Title: YEATS domain-containing protein 2 (YEATS2) in Homo sapiens

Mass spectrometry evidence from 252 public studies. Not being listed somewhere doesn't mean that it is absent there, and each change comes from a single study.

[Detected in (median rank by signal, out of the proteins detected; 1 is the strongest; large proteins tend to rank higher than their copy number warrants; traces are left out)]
D283 Med cells  no. 900 of 9600 (1 study)
ileal surface epithelium  no. 320 of 1100 (1 study)
CD8+ CAR-T cells  no. 1500 of 6400 (1 study)
Merkel cell carcinoma xenograft tumor (Homo sapiens with Mus musculus)  no. 2000 of 11000 (1 study)
lymphoma cell lines  no. 2000 of 9100 (1 study)
293T cells  no. 1900 of 7600 (1 study)
293T cells (Homo sapiens with Severe acute respiratory syndrome coronavirus 2)  no. 1900 of 7600 (1 study)
Huh7 cells (Homo sapiens with Severe acute respiratory syndrome coronavirus 2)  no. 2200 of 7600 (1 study)
A549-ACE2 cells  no. 2200 of 6300 (1 study)
osteosarcoma cells  no. 2400 of 7100 (1 study)
KYSE-270 cells  no. 2700 of 8300 (1 study)
A549-ACE2 cells (Homo sapiens with Severe acute respiratory syndrome coronavirus 2)  no. 2400 of 6300 (1 study)
giant cell tumor of bone cells  no. 2500 of 7000 (1 study)
MEL202 R625G-DEG cells  no. 2700 of 7900 (1 study)
Huh7 cells  no. 2700 of 7500 (6 studies, 2100 to 4500)
JJN-3 cells  no. 2900 of 8400 (1 study)
SK-MEL-147 cells  no. 2800 of 8000 (1 study)
K029A cells  no. 2600 of 6600 (1 study)
OCI-Ly1 cells  no. 2900 of 7900 (1 study)
BLM cells  no. 2900 of 7700 (1 study)
Huh7 cells (Homo sapiens with MERS coronavirus)  no. 2800 of 6900 (1 study)
SaOS-2 cells  no. 2500 of 5400 (2 studies, 840 to 4100)
SK-MEL-2 cells  no. 3000 of 8000 (1 study)
Flp-In T-REx 293 cells  no. 3100 of 8300 (1 study)
KM12 cells  no. 2800 of 6700 (1 study)
NCI-H1975 cells  no. 3100 of 7900 (1 study)
KBM-7 cells  no. 3100 of 7500 (1 study)
LPS141 cells  no. 3200 of 8200 (1 study)
1321N1 cells  no. 3700 of 11000 (1 study)
bone marrow mesenchymal stem cells  no. 3000 of 7100 (1 study)
RC-K8 cells  no. 3200 of 7800 (1 study)
CD4+ T cells  no. 3200 of 7700 (2 studies, 2700 to 3600)
NCI-H660 cells  no. 3500 of 9500 (1 study)
foreskin fibroblasts  no. 3500 of 9000 (1 study)
cancer cell lines  no. 3100 of 7300 (1 study)
iPSC-derived retinal pigment epithelium  no. 3200 of 7600 (1 study)
skin tumor  no. 3000 of 6500 (1 study)
TIG-3 cells  no. 3100 of 6700 (1 study)
VL-17A cells  no. 3000 of 6100 (1 study)
SUM159PT cells  no. 3100 of 6800 (2 studies, 2500 to 3800)
osteoblasts  no. 3200 of 7100 (1 study)
mesangial cells  no. 3200 of 6800 (1 study)
neural stem cells  no. 3600 of 8400 (2 studies, 2800 to 4400)
aortic endothelial cells  no. 3700 of 8600 (1 study)
iPSC-derived neuronal cells  no. 3500 of 7600 (1 study)
Hs 578T cells  no. 2900 of 5500 (1 study)
LM2 cells  no. 3400 of 7400 (1 study)
brain endothelial cells  no. 3700 of 8500 (1 study)
NCI-H929 cells  no. 3700 of 8500 (1 study)
LNCaP cells  no. 3500 of 7700 (2 studies, 3400 to 3700)
HFFF-TERT fibroblasts (Homo sapiens with Human betaherpesvirus 5)  no. 3200 of 6200 (1 study)
embryonic stem cells  no. 3700 of 8000 (4 studies, 3300 to 6000)
NCI-H292 cells  no. 3200 of 6000 (1 study)
Jurkat cells  no. 3600 of 7600 (6 studies, 1800 to 4400)
MDA-MB-468 cells  no. 4400 of 11000 (1 study)
MOLT-4 cells  no. 3000 of 5000 (1 study)
MelJuSo cells  no. 3500 of 6700 (1 study)
iPSC-derived cardiomyocytes  no. 4400 of 11000 (1 study)
HEK293T cells  no. 3600 of 7100 (20 studies, middle half 2800 to 4100)
MIA PaCa-2 cells  no. 3300 of 6100 (5 studies, 2900 to 4000)
A431 cells  no. 3800 of 8000 (2 studies, 3600 to 4000)
PANC-1 cells  no. 3900 of 8200 (2 studies, 2300 to 5400)
DAOY cells  no. 3600 of 7000 (1 study)
liver endothelial cells  no. 3900 of 8400 (1 study)
RKO cells  no. 3400 of 6100 (2 studies, 3300 to 3500)
SK-MEL-28 cells  no. 4500 of 11000 (1 study)
kidney endothelial cells  no. 4000 of 8500 (1 study)
Huh7 cells (Homo sapiens with SARS coronavirus)  no. 3500 of 6500 (1 study)
lung endothelial cells  no. 4000 of 8500 (1 study)
HFFF-TERT fibroblasts (Homo sapiens with human cytomegalovirus)  no. 3700 of 7300 (1 study)
urothelial cells (Homo sapiens with BK polyomavirus)  no. 3800 of 7500 (1 study)
HUVEC  no. 4200 of 8900 (2 studies, 3500 to 4800)
U937 cells  no. 3800 of 7300 (1 study)
cultured breast cell line  no. 3700 of 6900 (1 study)
HAP1 cells  no. 3800 of 7200 (7 studies, 2800 to 5100)
Flp-In 293 cells  no. 3900 of 7700 (1 study)
glioma stem cells  no. 4100 of 8500 (2 studies, 3200 to 5100)
VCaP cells  no. 3800 of 7100 (1 study)
SCaBER cells  no. 3300 of 5400 (1 study)
renal proximal tubular epithelial cells (Homo sapiens with BK polyomavirus)  no. 3900 of 7500 (1 study)
COR-L24 cells  no. 4200 of 8500 (1 study)
HEK293 cells  no. 3900 of 7200 (18 studies, middle half 3400 to 4500)
embryoid bodies  no. 4500 of 9500 (1 study)
urothelial cells  no. 4000 of 7500 (1 study)
cardiac endothelial cells  no. 4200 of 8400 (1 study)
LS180 cells  no. 4800 of 11000 (1 study)
NB1 cells  no. 4200 of 8300 (2 studies, 3500 to 4900)
renal proximal tubular epithelial cells  no. 4000 of 7500 (1 study)
Burkitt lymphoma tumor  no. 3300 of 4900 (1 study)
OVCAR-3 cells  no. 4400 of 8700 (2 studies, 4100 to 4600)
T-REx-293 cells  no. 4400 of 8900 (1 study)
LNCaP AI cells  no. 3900 of 6700 (1 study)
22Rv1 cells  no. 4000 of 7000 (2 studies, 3400 to 4500)
choroid plexus organoids  no. 3800 of 6300 (1 study)
HMC3 cells  no. 4300 of 8100 (2 studies, 3300 to 5200)
iPSC-derived neural cells  no. 4400 of 8300 (1 study)
HT-1080 cells  no. 4400 of 8500 (2 studies, 4400 to 4500)
NALM-6 cells  no. 4300 of 8100 (1 study)
NCI-H2030 cells  no. 4300 of 7900 (1 study)
kidney  no. 3900 of 6400 (1 study)
HT-29 cells  no. 4600 of 9100 (3 studies, 3500 to 5600)
EBC-1 cells  no. 4100 of 7100 (1 study)
A549 cells  no. 4700 of 9400 (2 studies, 3500 to 5900)
CD34+ hematopoietic stem/progenitor cells  no. 4100 of 7000 (1 study)
N/TERT-1 keratinocytes  no. 4100 of 6900 (1 study)
K562 cells  no. 4200 of 7500 (9 studies, middle half 3600 to 4900)
BT-20 cells  no. 4400 of 8100 (1 study)
cerebral organoids  no. 4300 of 7700 (2 studies, 3500 to 5100)
induced pluripotent stem cells  no. 4400 of 7800 (9 studies, middle half 4200 to 4400)
blood outgrowth endothelial cells  no. 4500 of 8300 (1 study)
induced neurons  no. 4400 of 7800 (2 studies, 2400 to 6400)
THP-1 cells  no. 4000 of 6400 (3 studies, 350 to 4500)
MD55A3 cells  no. 4300 of 7700 (1 study)
HEK293 Flp-In cells  no. 4600 of 8400 (1 study)
SK-N-BE(2) cells  no. 3900 of 6000 (1 study)
neural progenitor cells  no. 4400 of 7500 (2 studies, 3900 to 4900)
SU.86.86 cells  no. 4500 of 7900 (1 study)
MDA-MB-231 cells  no. 4100 of 6400 (3 studies, 3600 to 4400)
1BR3-hTERT cells  no. 4400 of 7400 (1 study)
T-ALL cells  no. 4400 of 7500 (1 study)
U2OS cells  no. 4700 of 8300 (4 studies, 4500 to 5000)
SW620 cells  no. 4400 of 7200 (2 studies, 3400 to 5400)
PC-3 cells  no. 4600 of 7900 (2 studies, 4200 to 5000)
LP-1 cells  no. 4700 of 8100 (1 study)
HCT116 cells  no. 4800 of 8700 (4 studies, 4300 to 5700)
fibroblasts  no. 4500 of 7500 (2 studies)
mesenchymal stem cells  no. 4300 of 6900 (2 studies, 3600 to 5100)
HaCaT cells (Homo sapiens with Human alphaherpesvirus 1)  no. 4000 of 5800 (1 study)
ARPE-19 cells  no. 4800 of 8300 (1 study)
A2780 cells  no. 4500 of 7300 (1 study)
MM.1S cells  no. 4400 of 7000 (3 studies, 3800 to 4600)
fibroblasts (Homo sapiens with Murine respirovirus)  no. 4500 of 7300 (1 study)
BT-549 cells  no. 4600 of 7500 (1 study)
QBI-293 cells  no. 4400 of 7000 (1 study)
Calu-3 cells  no. 4600 of 7400 (1 study)
SH-SY5Y cells  no. 5200 of 9400 (5 studies, 4100 to 6200)
OVCAR-8 cells  no. 4400 of 6600 (1 study)
prostate cancer cells  no. 4500 of 7100 (3 studies, 1100 to 4800)
HepG2 cells  no. 4900 of 8300 (4 studies, 3300 to 5600)
Ramos cells  no. 4400 of 6700 (2 studies)
medulloblastoma  no. 4900 of 8200 (1 study)
NCI-H1568 cells  no. 4600 of 7200 (1 study)
medulloblastoma tumor  no. 5000 of 8300 (1 study)
Calu-3 cells (Homo sapiens with Severe acute respiratory syndrome coronavirus 2)  no. 4800 of 7400 (1 study)
TEX cells  no. 4600 of 6800 (1 study)
hESC-derived organoids  no. 4700 of 7200 (1 study)
MCF-7 cells  no. 4900 of 7800 (5 studies, 2900 to 5600)
Ewing sarcoma cells  no. 4900 of 7300 (1 study)
HaCaT cells  no. 5000 of 7700 (2 studies, 3700 to 6200)
A375 cells  no. 5200 of 8100 (3 studies, 4800 to 5500)
glioblastoma cells  no. 5400 of 8700 (2 studies, 4400 to 6400)
THP-1 macrophages  no. 4900 of 7100 (1 study)
PSN1 cells  no. 5500 of 8900 (1 study)
Caco-2 cells  no. 5000 of 7400 (1 study)
OPM-2 cells  no. 5400 of 8100 (1 study)
SW1463 cells  no. 5700 of 8600 (1 study)
trophectoderm-like cells  no. 5700 of 8600 (1 study)
SEM cells  no. 5600 of 8100 (1 study)
SNU-C5 cells (Homo sapiens with Escherichia coli)  no. 5900 of 9100 (1 study)
KCNR cells  no. 5900 of 8700 (1 study)
MAST109 cells  no. 6000 of 8700 (1 study)
Mast97 cells  no. 6000 of 8700 (1 study)
kidney tubular epithelial cells  no. 6300 of 9200 (1 study)

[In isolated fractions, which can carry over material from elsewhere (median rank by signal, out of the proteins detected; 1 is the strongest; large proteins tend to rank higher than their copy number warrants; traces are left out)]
Huh7 cells, nucleus  no. 580 of 4200 (1 study)
HEK293 cells, chromatin  no. 1100 of 4500 (1 study)
RPE1 cells, chromatin  no. 1100 of 4600 (1 study)

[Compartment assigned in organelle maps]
nucleosol  HCC827 cells, MCF7 cells
nucleus  HEK293 cells, iNeurons

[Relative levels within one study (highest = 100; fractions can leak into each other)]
bone cancer cell lines 100, prostate cancer cell lines 70, endometrium cancer cell lines 68, autonomic ganglia cancer cell lines 63, down to kidney cancer cell lines 32
KYSE-270 cells 100, COR-L24 cells 50, SU.86.86 cells 33, TT cells 2
HEK293T cells 100, RPE1 cells 59, HCT116 cells 54, U2OS cells 43
SK-MEL-147 cells 100, BLM cells 93, SK-MEL-2 cells 89, NCI-H1975 cells 87, down to NCI-H2030 cells 42
fractions of neural stem cells: nucleus 100, whole 34, cytosol 25
fractions of HEK293T cells: microsomes 100, whole 54, SEC61b-positive ER membrane vesicles 36

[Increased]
EBV infection (2 days) vs uninfected [primary B cells isolated from human peripheral blood and cultured]: 1.5x (n=3)
EBV infection (4 days) vs uninfected [primary B cells isolated from human peripheral blood and cultured]: 1.4x (n=3)
EBV infection (7 days) vs uninfected [primary B cells isolated from human peripheral blood and cultured]: 1.4x (n=3)
EBV infection (14 days) vs uninfected [primary B cells isolated from human peripheral blood and cultured]: 1.3x (n=3)
heat shock vs control [crude chromatin fraction of human HEK293 cells]: 3.6x (n=3)
heat shock followed by recovery vs control [crude chromatin fraction of human HEK293 cells]: 2.5x (n=3)
Ngn2-induced neurons (18 days) vs hiPSCs [human hiPSC-derived Ngn2-induced neurons vs human hiPSCs]: 2.5x (n=2)
iPSC 201B7 vs parental dermal fibroblasts [human induced pluripotent stem cells 201B7 vs human dermal fibroblasts HDF1388 in culture]: 2.7x (n=3)
live pathobiont cocktail (24 h) vs no treatment [preterm infant-derived intestinal epithelial organoid monolayers]: quantified only in live pathobionts (n=3)
large cell neuroendocrine carcinoma vs adenocarcinoma [early-stage non-small cell lung cancer tumours]: 1.4x (n=10)
doxycycline-induced EWSR1-FLI1 knockdown vs untreated [human RD-ES Ewing sarcoma cells with doxycycline-inducible EWSR1-FLI1 shRNA]: 1.8x (n=3)

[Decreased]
cortical organoids (IDMA medium) vs undifferentiated iPSCs [10-week cortical organoids differentiated from human induced pluripotent stem cells vs human induced pluripotent stem cells (UCLiOO017-A-1 line)]: quantified only in iPSC (n=3)
5 µM FRB44 vs untreated [patient-derived GNS166 glioma stem cells cultured as adherent neural stem cell cultures]: 2.6x (n=4)
5 µM FRB56 vs untreated [patient-derived GNS166 glioma stem cells cultured as adherent neural stem cell cultures]: 2.4x (n=4)
COX6B1 knockout vs wild type [human HEK293 cells]: 1.7x (n=3)
ATP5F1B knockout vs wild type [human HEK293 cells]: 1.6x (n=3)
hypoxia (1% O2, 1 week) vs normoxia (21% O2) [human HEK293 wild-type cells]: 1.9x (n=3)
NDUFB10 knockout vs wild type [human HEK293T cells]: 2.3x (n=3)
cysteine-free medium vs complete medium (24 h) [human HEK293T cells]: 1.8x (n=4)
dengue virus 2 infection vs mock, in empty-vector control cells [human Huh7.5 hepatoma cells transduced with lentivirus]: 3.4x (n=5)
Inflachromene (5 days) vs untreated [proliferative early-passage human IMR90 lung fibroblasts]: 1.5x (n=3)
induced hepatocytes vs iPSCs, both control [induced hepatocytes differentiated from human iPSCs in culture vs human induced pluripotent stem cells]: quantified only in iPSC control (n=5)
9 days of differentiation vs undifferentiated iPSCs [human iPSC-derived NGN2-induced glial-free excitatory neurons (igNeurons) differentiated from iPSCs]: 2x (n=3)
day 40 neurons vs undifferentiated iPSCs [human iPSC-derived NGN2-induced glial-free excitatory neurons (igNeurons) differentiated from iPSCs]: 2.9x (n=3)
day 7 of neuronal induction vs undifferentiated iPSCs [human iPSC-derived cells carrying doxycycline-inducible NGN2, cultured feeder-free]: 1.6x (n=3)
day 17 of differentiation vs day 0 [human induced pluripotent stem cells differentiated into keratinocytes in culture]: 1.5x (n=5)
day 7 of neuronal differentiation vs undifferentiated iPSCs [human KOLF2.1J iPSCs differentiated into neurons in culture]: 1.6x (n=5)
day 10 of neuronal differentiation vs undifferentiated iPSCs [human KOLF2.1J iPSCs differentiated into neurons in culture]: 2.1x (n=5)
day 14 of neuronal differentiation vs undifferentiated iPSCs [human KOLF2.1J iPSCs differentiated into neurons in culture]: 2.3x (n=5)
day 21 of neuronal differentiation vs undifferentiated iPSCs [human KOLF2.1J iPSCs differentiated into neurons in culture]: 2.1x (n=5)
day 28 of neuronal differentiation vs undifferentiated iPSCs [human KOLF2.1J iPSCs differentiated into neurons in culture]: 2.7x (n=5)
day 17 of differentiation vs day 0 iPSCs [human Ff-I01 iPSCs differentiated into hepatocyte-like cells in 2D culture]: 1.9x (n=2)
day 21 of differentiation vs day 0 iPSCs [human Ff-I01 iPSCs differentiated into hepatocyte-like cells in 2D culture]: 2.2x (n=3)
10 nM R1881 vs ethanol vehicle [human LNCaP cells grown in charcoal-stripped serum medium]: 2.1x (n=3)
palbociclib (7 days) vs DMSO, in serum-containing medium [human MDA-MB-231 breast cancer cells]: 1.4x (n=2)
palbociclib (7 days) vs DMSO, serum-free medium for the last 24 h [human MDA-MB-231 breast cancer cells]: 1.4x (n=3)
radioresistant vs parental (radiosensitive) [human MDA-MB-231 triple-negative breast cancer cells]: 2.9x (n=3)
E14 (1 µM, 18 h) vs DMSO [human MM.1S multiple myeloma cells]: 1.9x (n=4)
5 uM brequinar (24 h) vs DMSO [human PaTu-8988T pancreatic cancer cells]: 1.3x (n=3)
compound T (48 h) vs DMSO [human PC3 cells]: 2.1x (n=3)
day 18 vs day 0 of neuronal induction, 2D culture [human ReNcell neural stem cells differentiated into neurons]: 1.7x (n=2)
day 3 vs day 0 of neuronal induction, 3D culture [human ReNcell neural stem cells differentiated into neurons]: 1.3x (n=2)
H2O2 (60 min) vs untreated [chromatin fraction of human U2OS cells]: 1.7x (n=4)

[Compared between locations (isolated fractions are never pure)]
nucleus vs cytosol, resting cells [Homo sapiens CD4+ T cells]: 5.4x higher (n=3)
nuclear vs cytoplasmic fraction, mock-infected [Homo sapiens foreskin fibroblasts]: quantified only in Nucleus mock (n=3)
nuclear fraction vs cytoplasmic fraction [Homo sapiens HEK293F cells]: 24x higher (n=4)
microsomes vs cell lysate [human HEK293T cells expressing cleavable epitope-tagged SEC61b]: 1.8x higher (n=3)
nucleus vs whole cell input [human neural stem cells]: 2.4x higher (n=4)
nucleus vs cytosol [human neural stem cells]: 3.4x higher (n=4)

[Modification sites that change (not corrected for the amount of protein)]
S1043 phosphorylation (Q9ULM3): 10% serum (10 min) vs untreated [human MIA PaCa-2 cells]: 28x lower (n=4)
S118 phosphorylation (Q9ULM3): 10% serum (10 min) vs untreated [human DLD-1 cells]: 3.3x lower (n=4)
S118 phosphorylation (Q9ULM3): MRTX1257 (24 h) vs DMSO [human MIA PaCa-2 pancreatic cancer cells]: 1.5x lower (n=4)
S118 phosphorylation (Q9ULM3): cisplatin for 24 h vs untreated, V5-CT45 cells [human OVCAR5 ovarian cancer cells]: 2.2x lower (n=4)
S118 phosphorylation (Q9ULM3): USP7 inhibitor (2 h) vs untreated [human retinal pigment epithelial cells]: 1.4x lower (n=3)
S118 phosphorylation (Q9ULM3): USP7 inhibitor (4 h) vs untreated [human retinal pigment epithelial cells]: 1.5x lower (n=2)
S118 phosphorylation (Q9ULM3): okadaic acid vs untreated [human retinal pigment epithelial cells]: 1.4x lower (n=3)
S118 phosphorylation (Q9ULM3): LB-100 (4 µM, 12 h) vs untreated [human SW-480 colorectal adenocarcinoma cells]: 1.6x lower (n=4)
S120 phosphorylation (Q9ULM3): USP7 inhibitor (2 h) vs untreated [human retinal pigment epithelial cells]: 2x higher (n=3)
S120 phosphorylation (Q9ULM3): USP7 inhibitor (4 h) vs untreated [human retinal pigment epithelial cells]: 1.8x higher (n=2)
S124 phosphorylation (Q9ULM3): 30 min anti-IgM stimulation vs unstimulated, both with DMSO solvent [human BL-2 Burkitt lymphoma cells]: 1.3x lower (n=2)
S124 phosphorylation (Q9ULM3): copanlisib (24 h) vs vehicle control (24 h) [human pancreatic ductal adenocarcinoma cells]: 3.1x higher (n=3)
S124 phosphorylation (Q9ULM3): copanlisib plus subasumstat (24 h) vs vehicle control (24 h) [human pancreatic ductal adenocarcinoma cells]: 3.7x higher (n=3)
S157 phosphorylation (Q9ULM3): copanlisib plus subasumstat (24 h) vs vehicle control (24 h) [human pancreatic ductal adenocarcinoma cells]: 2.5x higher (n=3)
S157 phosphorylation (Q9ULM3): 4 days vs 0 min of differentiation [human pluripotent stem cells differentiating into cerebral organoids]: 1.7x higher (n=4)
S157 phosphorylation (Q9ULM3): 8 days vs 0 min of differentiation [human pluripotent stem cells differentiating into cerebral organoids]: 1.6x higher (n=4)
S166 phosphorylation (Q9ULM3): copanlisib plus subasumstat (24 h) vs vehicle control (24 h) [human pancreatic ductal adenocarcinoma cells]: 2x higher (n=3)
S367 phosphorylation (Q9ULM3): kinase-dead DYRK1A(K188R)-SFB vs wild-type DYRK1A-SFB overexpression [human RPE-1 retinal pigment epithelial cells]: 1.7x lower (n=4)
S372 phosphorylation (Q9ULM3): USP7 inhibitor (2 h) vs untreated [human retinal pigment epithelial cells]: 1.5x lower (n=3)
S372 phosphorylation (Q9ULM3): USP7 inhibitor (4 h) vs untreated [human retinal pigment epithelial cells]: 1.4x lower (n=2)
S372 phosphorylation (Q9ULM3): okadaic acid vs untreated [human retinal pigment epithelial cells]: 1.8x lower (n=3)
S402 phosphorylation (Q9ULM3): DYRK1B-SFB overexpression (doxycycline, 36 h) vs DYRK1B control line [human RPE1 epithelial cells]: 2.1x lower (n=2)
S447 phosphorylation (Q9ULM3): orthochromatic stage vs polychromatophilic stage [FACS-sorted erythroid cells from in vitro differentiation of human CD34+ hematopoietic stem and progenitor cells]: 3.6x lower (n=4)
S447 phosphorylation (Q9ULM3): MRTX1257 (24 h) vs DMSO [human NCI-H358 lung cancer cells]: 1.4x lower (n=4)
S447 phosphorylation (Q9ULM3): Salmonella infection (2 h) vs uninfected [human HCT116 cells]: 1.9x lower (n=3)
S447 phosphorylation (Q9ULM3): MRTX1257 (24 h) vs DMSO [human MIA PaCa-2 pancreatic cancer cells]: 1.3x lower (n=4)
S447 phosphorylation (Q9ULM3): cisplatin for 24 h vs untreated, V5-CT45 cells [human OVCAR5 ovarian cancer cells]: 1.8x lower (n=4)
S447 phosphorylation (Q9ULM3): DYRK1B-SFB overexpression (doxycycline, 36 h) vs DYRK1B control line [human RPE1 epithelial cells]: 1.3x lower (n=2)
S447 phosphorylation (Q9ULM3): LB-100 (4 µM, 12 h) vs untreated [human SW-480 colorectal adenocarcinoma cells]: 1.6x lower (n=4)
S465 phosphorylation (Q9ULM3): HBSS starvation (1 h) vs fed DMEM [human A549 cells]: 1.8x higher (n=6)
S465 phosphorylation (Q9ULM3): 10% serum (10 min) vs untreated [human BT-474 cells]: 1.5x lower (n=4)
S465 phosphorylation (Q9ULM3): MRTX1257 (24 h) vs DMSO [human NCI-H358 lung cancer cells]: 1.5x higher (n=4)
S465 phosphorylation (Q9ULM3): copanlisib plus subasumstat (24 h) vs vehicle control (24 h) [human pancreatic ductal adenocarcinoma cells]: 1.5x higher (n=3)
S465 phosphorylation (Q9ULM3): DYRK1B-SFB overexpression (doxycycline, 36 h) vs DYRK1B control line [human RPE1 epithelial cells]: 1.7x higher (n=2)
S465 phosphorylation (Q9ULM3): DYRK1A(WT)-SFB overexpression vs parental [human RPE-1 retinal pigment epithelial cells]: 1.5x higher (n=4)
S465 phosphorylation (Q9ULM3): kinase-dead DYRK1A(K188R)-SFB vs wild-type DYRK1A-SFB overexpression [human RPE-1 retinal pigment epithelial cells]: 1.6x lower (n=4)
S465 phosphorylation (Q9ULM3): SCF (30 min) vs untreated [human skin-derived mast cells cultured from skin]: 2x lower (n=3)
S465 phosphorylation (Q9ULM3): SCF (30 min) vs untreated [human skin-derived mast cells cultured from foreskin tissue]: 2x lower (n=3)
S465 phosphorylation (Q9ULM3): 8 days vs 0 min of differentiation [human pluripotent stem cells differentiating into cerebral organoids]: 1.5x higher (n=4)
S473 phosphorylation (Q9ULM3): 10% serum (10 min) vs untreated [human cardiac myocytes (HCM) in culture]: 1.7x higher (n=4)
S473 phosphorylation (Q9ULM3): 10% serum (10 min) vs untreated [human DLD-1 cells]: 1.8x higher (n=4)
S473 phosphorylation (Q9ULM3): DYRK1B-SFB overexpression (doxycycline, 36 h) vs DYRK1B control line [human RPE1 epithelial cells]: 1.7x higher (n=2)
S473 phosphorylation (Q9ULM3): DYRK1A(WT)-SFB overexpression vs parental [human RPE-1 retinal pigment epithelial cells]: 1.5x higher (n=4)
S473 phosphorylation (Q9ULM3): kinase-dead DYRK1A(K188R)-SFB vs wild-type DYRK1A-SFB overexpression [human RPE-1 retinal pigment epithelial cells]: 1.6x lower (n=4)
S519 phosphorylation (Q9ULM3): MRTX1257 (24 h) vs DMSO [human NCI-H358 lung cancer cells]: 1.5x lower (n=4)
S519 phosphorylation (Q9ULM3): vvDD-IL2 vaccinia virus infection vs mock [human PANC-1 pancreatic carcinoma cells]: 1.4x lower (n=4)
S519 phosphorylation (Q9ULM3): USP7 inhibitor (4 h) vs untreated [human retinal pigment epithelial cells]: 1.4x lower (n=2)
S575 phosphorylation (Q9ULM3): 10% serum (10 min) vs untreated [human cardiac myocytes (HCM) in culture]: 1.7x higher (n=4)
S575 phosphorylation (Q9ULM3): FGF4 (1 h) vs untreated [human MCF-7 breast cancer cells]: 1.9x higher (n=3)
S575 phosphorylation (Q9ULM3): 10% serum (10 min) vs untreated [human ML-1 cells]: 1.8x higher (n=4)
S575 phosphorylation (Q9ULM3): brigatinib (2.5 µM, 24 h) vs untreated [human OVCAR-8 ovarian cancer cells]: 1.4x higher (n=3)
S575 phosphorylation (Q9ULM3): USP7 inhibitor (2 h) vs untreated [human retinal pigment epithelial cells]: 1.4x higher (n=3)
S575 phosphorylation (Q9ULM3): USP7 inhibitor (4 h) vs untreated [human retinal pigment epithelial cells]: 1.5x higher (n=2)
S575 phosphorylation (Q9ULM3): okadaic acid vs untreated [human retinal pigment epithelial cells]: 1.3x higher (n=3)
S575 phosphorylation (Q9ULM3): kinase-dead DYRK1A(K188R)-SFB vs wild-type DYRK1A-SFB overexpression [human RPE-1 retinal pigment epithelial cells]: 1.5x lower (n=4)
S575 phosphorylation (Q9ULM3): 4 days vs 0 min of differentiation [human pluripotent stem cells differentiating into cerebral organoids]: 1.3x higher (n=4)
S575 phosphorylation (Q9ULM3): 8 days vs 0 min of differentiation [human pluripotent stem cells differentiating into cerebral organoids]: 1.4x higher (n=4)
S610 phosphorylation (Q9ULM3): 30 min anti-IgM stimulation vs unstimulated, both with DMSO solvent [human BL-2 Burkitt lymphoma cells]: 1.4x lower (n=2)
S627 phosphorylation (Q9ULM3): Salmonella infection (30 min) vs uninfected [human HCT116 cells]: 1.6x lower (n=3)
S627 phosphorylation (Q9ULM3): vvDD-IL2 vaccinia virus infection vs mock [human PANC-1 pancreatic carcinoma cells]: 1.3x lower (n=4)
S627 phosphorylation (Q9ULM3): DYRK1A(WT)-SFB overexpression vs parental [human RPE-1 retinal pigment epithelial cells]: 1.8x lower (n=4)
S627 phosphorylation (Q9ULM3): kinase-dead DYRK1A(K188R)-SFB vs wild-type DYRK1A-SFB overexpression [human RPE-1 retinal pigment epithelial cells]: 1.9x higher (n=4)
S627 phosphorylation (Q9ULM3): LB-100 (4 µM, 12 h) vs untreated [human SW-480 colorectal adenocarcinoma cells]: quantified only in untreated (n=4)
T478 phosphorylation (Q9ULM3): 10% serum (10 min) vs untreated [human ML-1 cells]: 3.8x higher (n=4)
T478 phosphorylation (Q9ULM3): cisplatin for 24 h vs untreated, V5 control cells [human OVCAR5 ovarian cancer cells]: 2.7x higher (n=4)
T534 phosphorylation (Q9ULM3): 10% serum (10 min) vs untreated [human cardiac myocytes (HCM) in culture]: 2.1x lower (n=4)
T580 phosphorylation (Q9ULM3): brigatinib (2.5 µM, 24 h) vs untreated [human OVCAR-8 ovarian cancer cells]: 1.4x higher (n=3)
Y15 phosphorylation (Q9ULM3): 30 min anti-IgM stimulation vs unstimulated, both with DMSO solvent [human BL-2 Burkitt lymphoma cells]: 1.7x higher (n=2)